Title: Glycine max LOC100796585 – NAD-dependent epimerase/dehydratase domain-containing protein [I1LYP8]

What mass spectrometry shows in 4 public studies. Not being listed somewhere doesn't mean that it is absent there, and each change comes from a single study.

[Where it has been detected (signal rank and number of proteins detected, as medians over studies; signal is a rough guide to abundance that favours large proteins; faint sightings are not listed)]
* root — no. 360 of 5500 (1 study)
* leaf — no. 570 of 1900 (1 study)
* radicle — no. 800 of 3100 (1 study)
* alternative protein food — no. 1300 of 4300 (1 study)